Title: Human cortical organoids in IDMA medium compared with their parent induced pluripotent stem cells [1-233 of 4662]

Cortical brain organoids grown from a human induced pluripotent stem cell line were compared with the undifferentiated stem cells. The organoids had matured for about ten weeks, spending the final two weeks in IDMA medium. The comparison spans differentiation, three-dimensional growth and a change of culture medium together.

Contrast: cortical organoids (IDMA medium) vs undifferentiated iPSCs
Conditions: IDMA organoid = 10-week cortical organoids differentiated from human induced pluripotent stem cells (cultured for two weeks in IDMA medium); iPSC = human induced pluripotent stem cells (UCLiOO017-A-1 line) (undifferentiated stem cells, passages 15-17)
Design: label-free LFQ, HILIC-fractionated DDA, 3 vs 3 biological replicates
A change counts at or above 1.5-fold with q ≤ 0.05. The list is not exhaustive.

Of 6534 proteins tested, 2341 were higher and 2321 lower in “IDMA organoid” than in “iPSC”.

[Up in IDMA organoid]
symbol	fold	consistent_replicates
INA	910-fold	3/3
NCAM1	730-fold	3/3
EPB41L1	450-fold	3/3
KBTBD11	410-fold	3/3
MTCL3	340-fold	3/3
CNTN1	280-fold	3/3
RTN1	270-fold	3/3
GDAP1L1	250-fold	3/3
CTNND2	210-fold	3/3
TAGLN3	210-fold	3/3
ALDH5A1	180-fold	3/3
MAP2	180-fold	3/3
DPYSL5	170-fold	3/3
ATAT1	140-fold	3/3
ELAVL3	130-fold	3/3
STX1B	120-fold	3/3
FAM171A2	110-fold	3/3
NAPB	110-fold	3/3
PPFIA3	110-fold	3/3
GALC	98-fold	3/3
MYO5A	92-fold	3/3
ANK2	89-fold	3/3
NEFM	88-fold	3/3
HECTD4	85-fold	3/3
IGSF3	73-fold	3/3
ATP8A1	72-fold	3/3
CRIP2	69-fold	3/3
DMXL2	69-fold	3/3
EEF1A2	69-fold	3/3
PHF20L1	66-fold	3/3
NRP2	66-fold	3/3
CRAT	61-fold	3/3
PPP1R9B	60-fold	3/3
SMARCA2	59-fold	3/3
ABHD6	59-fold	3/3
DIP2C	58-fold	3/3
EPM2AIP1	54-fold	3/3
DCLK1	49-fold	3/3
KIF21B	49-fold	3/3
GNAO1	49-fold	3/3
LNPK	48-fold	3/3
PRKAR2B	46-fold	3/3
SLC25A12	46-fold	3/3
CHRDL1	44-fold	3/3
RASGRP2	43-fold	3/3
BRSK1	42-fold	3/3
PRKCA	42-fold	3/3
SNCA	40-fold	3/3
FABP3	39-fold	3/3
SEPTIN3	39-fold	3/3
WDR37	39-fold	3/3
HTRA1	39-fold	3/3
AGAP1	38-fold	3/3
CAMK4	38-fold	3/3
ATP1A3	38-fold	3/3
GPRIN1	37-fold	3/3
AP3B2	37-fold	3/3
MAP1A	36-fold	3/3

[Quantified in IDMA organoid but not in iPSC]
gene	replicates_detected
MAPT	3/3
TNC	3/3
FABP7	3/3
STMN2	3/3
SFXN3	3/3
NEGR1	3/3
CNTFR	3/3
TNR	3/3
GNB1	3/3
CNRIP1	3/3
NEFL	3/3
GPM6A	3/3
NCAN	3/3
PLXNA4	3/3
SNAP91	3/3
NCAM2	3/3
DYNC1I1	3/3
MAP6	3/3
CDH13	3/3
SYNJ1	3/3
STX1A	3/3
LSAMP	3/3
PRKCE	3/3
ABAT	3/3
PALM	3/3
NRXN1	3/3
OPCML	3/3
TMOD2	3/3
SRCIN1	3/3
ATP2B2	3/3
CTNNA2	3/3
DNAJC6	3/3
PLCB1	3/3
HSPA12A	3/3
SYP	3/3
FSD1L	3/3
BCAN	3/3
SRGAP3	3/3
MAP1LC3B/MAP1LC3B2	3/3
PLXNA2	3/3
NRCAM	3/3
GNB4	3/3
PGAP1	3/3
DCLK2	3/3
MAPRE3	3/3
PCLO	3/3
GFAP	3/3
AKR1C2	3/3
SLC35F1	3/3
CADM2	3/3
RHOB	3/3
NDRG4	3/3
DLG2	3/3
PSD3	3/3
TANC2	3/3
ATP9A	3/3
GDA	3/3
CPE	3/3
CD81	3/3

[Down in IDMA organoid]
gene_name	fold	consistent_replicates
ANXA2/ANXA2P2	600-fold	3/3
SALL2	360-fold	3/3
POLR1G	240-fold	2/2
FLNB	230-fold	3/3
KRT8	200-fold	3/3
MDN1	180-fold	2/2
RIF1	140-fold	3/3
PXDN	120-fold	3/3
MAP7	110-fold	3/3
UTP20	100-fold	3/3
TTC4	97-fold	3/3
CEBPZ	95-fold	3/3
CALD1	78-fold	3/3
TOP2A	75-fold	3/3
NCAPD2	75-fold	3/3
POLR1E	73-fold	3/3
VCL	66-fold	3/3
UTRN	65-fold	3/3
CIT	64-fold	2/2
UTP14A	64-fold	3/3
SLC1A5	58-fold	3/3
RBM28	57-fold	3/3
PDLIM5	54-fold	3/3
MYO1E	53-fold	3/3
NGDN	49-fold	2/2
MCM3	47-fold	3/3
EP300	44-fold	3/3
NCAPH	41-fold	3/3
SDAD1	41-fold	2/2
DHFR	39-fold	2/2
MNAT1	38-fold	2/2
HLTF	38-fold	2/2
VASP	37-fold	3/3
PDCD11	36-fold	3/3
NCAPG	36-fold	2/2
LIG1	36-fold	3/3
RBM27	36-fold	3/3
EPPK1	36-fold	3/3
AHNAK	35-fold	2/2
ATM	34-fold	3/3
ARHGAP17	34-fold	2/2
YTHDC2	33-fold	3/3
BMS1	32-fold	3/3
UBAP2	32-fold	3/3
SETD2	31-fold	3/3
AACS	30-fold	3/3
GNL2	30-fold	3/3
INTS6	30-fold	3/3
NCOR2	30-fold	2/2
SDF4	29-fold	3/3
DDX54	29-fold	3/3
PHF3	28-fold	3/3
MPHOSPH10	28-fold	3/3
CEMIP2	27-fold	2/2
MCM4	27-fold	3/3
SPART	27-fold	3/3
DIDO1	27-fold	3/3
ESF1	26-fold	3/3

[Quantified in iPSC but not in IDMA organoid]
gene	replicates_detected
L1TD1	3/3
KRT18	3/3
DNMT3B	3/3
LIN28A	3/3
MKI67	3/3
SALL4	3/3
H2BC17	3/3
DPPA4	3/3
CDH1	3/3
TAGLN	3/3
LAMC1	3/3
CD2AP	3/3
DSG2	3/3
HSPG2	3/3
CYP2S1	3/3
TRIP6	3/3
RBPMS	3/3
TPX2	3/3
TJP2	3/3
LUZP1	3/3
ARID3B	3/3
ALPL	3/3
DSP	3/3
CGNL1	3/3
TRIM71	3/3
IFITM3	3/3
LAMA1	3/3
MID1IP1	3/3
HELLS	3/3
TTK	3/3
COL18A1	3/3
TPM2	3/3
QSER1	3/3
CLDN6	3/3
GALNT7	3/3
KIF2C	3/3
RBPMS2	3/3
PTPN13	3/3
FN1	3/3
POU2F1	3/3
YAP1	3/3
CDH3	3/3
VRTN	3/3
CENPF	3/3
RANBP1	3/3
BUB1B	3/3
SFN	3/3
DPY30	3/3
TACC3	3/3
LAMB1	3/3
ERBB2	3/3
CCNB1	3/3
PLK1	3/3
FKBP5	3/3
CHD7	3/3
SMARCD2	3/3
ANLN	3/3
DLGAP5	3/3

Neuronal structural and synaptic proteins are strongly raised, among them alpha-internexin, neurofilaments, MAP2, tau, stathmin-2 and syntaxin-1B. Radial glia markers such as FABP7 and tenascin-C were detected only in organoids. LIN28A, DPPA4, SALL4 and DNMT3B, which mark pluripotent cells, were not detected in organoids, and proliferation and ribosome-biogenesis proteins (Ki-67, TOP2A, MCM3, UTP20) fall sharply, consistent with cells leaving the dividing stem-cell state.